**Danio rerio cct2 – T-complex protein 1 subunit beta**

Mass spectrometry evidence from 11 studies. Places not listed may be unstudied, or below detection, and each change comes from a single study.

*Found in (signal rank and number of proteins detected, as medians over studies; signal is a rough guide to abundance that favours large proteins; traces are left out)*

  sperm [no. 130 of 4700 (1 study)]
  PAC2 cells [no. 280 of 6400 (1 study)]
  testis [no. 120 of 1100 (1 study)]
  larval trunk [no. 360 of 5700 (1 study)]
  liver [no. 640 of 5200 (1 study)]
  atrium [no. 700 of 5300 (1 study)]
  gastrointestinal tract [no. 450 of 1700 (1 study)]
  ventricle [no. 810 of 5000 (1 study)]
  eye [no. 640 of 2700 (1 study)]
  larva [no. 760 of 3700 (2 studies, 610 to 900)]
  heart atrium [no. 480 of 830 (1 study)]

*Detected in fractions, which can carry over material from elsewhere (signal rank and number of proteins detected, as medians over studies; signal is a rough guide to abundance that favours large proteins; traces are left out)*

  retina photoreceptors, outer segments [no. 300 of 1000 (1 study)]